## FRA1 – Putative Xaa-Pro aminopeptidase FRA1 in Saccharomyces cerevisiae [Q07825]

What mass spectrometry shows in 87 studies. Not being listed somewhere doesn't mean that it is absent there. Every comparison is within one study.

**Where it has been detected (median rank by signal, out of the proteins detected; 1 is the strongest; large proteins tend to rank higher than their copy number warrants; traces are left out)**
- meiotic cells: rank 840 of 2600 (1 study)
- cultured cells: rank 1100 of 3200 (71 studies, middle half 900 to 1400)
- colonies: rank 1200 of 2500 (1 study)

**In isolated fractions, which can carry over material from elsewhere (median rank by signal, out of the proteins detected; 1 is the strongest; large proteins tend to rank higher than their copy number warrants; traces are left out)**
- cultured cells, vacuoles: rank 54 of 1600 (4 studies, 33 to 170)
- cultured cells, vacuolar membrane: rank 120 of 2600 (1 study)
- cultured cells, crude membranes: rank 190 of 3500 (1 study)
- cultured cells, 6,000 g pellet: rank 540 of 4000 (1 study)
- cultured cells, 12,000 g pellet: rank 720 of 3600 (1 study)
- cultured cells, nucleus: rank 760 of 3400 (1 study)
- cultured cells, ER membranes, Rtn1 immunoisolation: rank 650 of 2300 (1 study)
- cultured cells, carbonate-washed membranes: rank 760 of 2900 (1 study)
- cultured cells, insoluble fraction: rank 820 of 2800 (1 study)
- cultured cells, 3,000 g pellet: rank 1100 of 3900 (1 study)
- cultured cells, chromatin: rank 1400 of 4600 (1 study)

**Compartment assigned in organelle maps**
- cytosol: yeast cells
- vacuole (UniProt gives cytoplasm): yeast cells

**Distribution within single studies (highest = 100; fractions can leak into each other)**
- fractions of cultured cells: crude membranes 100, ER membranes, Rtn1 immunoisolation 49, whole 44, carbonate-washed membranes 34
- fractions of cultured cells: 6,000 g pellet 100, 12,000 g pellet 52, 3,000 g pellet 50, 1,000 g pellet 34, down to cytosol 6

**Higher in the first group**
- wild-type Saccharomyces cerevisiae cells grown in SCD medium; tunicamycin (4 h) vs untreated: 1.7-fold (n=4)
- Saccharomyces cerevisiae chemostat cultures at dilution rate 0.2 per hour; nitrogen limitation (C/N 30) vs carbon limitation: 1.6-fold (n=2)
- Saccharomyces cerevisiae chemostat cultures at dilution rate 0.2 per hour; nitrogen limitation (C/N 50) vs carbon limitation: 2-fold (n=2)
- Saccharomyces cerevisiae chemostat cultures at dilution rate 0.2 per hour; nitrogen limitation (C/N 115) vs carbon limitation: 2.2-fold (n=2)
- diploid SK1 budding yeast cells; 10 h vs 0 h in sporulation medium: 1.5-fold (n=3)
- Saccharomyces cerevisiae BY4741 cells; 2 h glycerol at 37°C vs glucose, wild type: 1.6-fold (n=4)
- Saccharomyces cerevisiae cells; ethanol vs glucose as carbon source, wild type: 1.9-fold (n=4)

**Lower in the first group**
- diploid SK1 budding yeast cells; ndt80 deletion vs wild type, both at 10 h in sporulation medium: 1.5-fold (n=3)

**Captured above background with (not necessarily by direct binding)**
- streptavidin pull-downs of biotinylated proteins from isolated mitochondria of Saccharomyces cerevisiae; intermembrane space APEX vs no APEX, wild type: 10-fold (n=4)

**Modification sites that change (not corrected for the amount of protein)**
- S14 phosphorylation (Q07825): Saccharomyces cerevisiae BY4741 cells; starvation vs exponential growth: 2.1-fold higher (n=2)
- S27 phosphorylation (Q07825): Saccharomyces cerevisiae cells grown in synthetic dextrose complete medium; rapamycin for 1 h vs untreated, in npr1 deletion cells: 3.6-fold lower (n=3)
- S27 phosphorylation (Q07825): Saccharomyces cerevisiae wild-type cells grown in synthetic dextrose complete medium; nitrogen starvation vs exponential growth, wild type: 2.7-fold lower (n=6)
- S56 phosphorylation (Q07825): Saccharomyces cerevisiae cells grown in synthetic dextrose complete medium; rapamycin for 1 h vs untreated, in npr1 deletion cells: 2-fold lower (n=3)
- S56 phosphorylation (Q07825): Saccharomyces cerevisiae cells grown in SD medium; 8 days of starvation vs exponential growth, both untreated: 2.5-fold lower (n=3)
- S69 phosphorylation (Q07825): Saccharomyces cerevisiae cells grown in SD medium; 8 days of starvation vs exponential growth, both untreated: 2-fold higher (n=3)
- S69 phosphorylation (Q07825): Saccharomyces cerevisiae BY4741 cells; starvation vs exponential growth: 1.7-fold higher (n=2)
- S70 phosphorylation (Q07825): Saccharomyces cerevisiae wild-type cells grown in synthetic dextrose complete medium; nitrogen starvation vs exponential growth, wild type: 1.9-fold higher (n=6)
- S70 phosphorylation (Q07825): Saccharomyces cerevisiae BY4741 cells; starvation vs exponential growth: 2-fold lower (n=2)
- S89 phosphorylation (Q07825): Saccharomyces cerevisiae BY4741 cells; starvation vs exponential growth: 2.3-fold lower (n=2)
- S92 phosphorylation (Q07825): Saccharomyces cerevisiae BY4741 cells; starvation vs exponential growth: 5.4-fold lower (n=2)
- S95 phosphorylation (Q07825): Saccharomyces cerevisiae BY4741 cells; starvation vs exponential growth: 7-fold lower (n=2)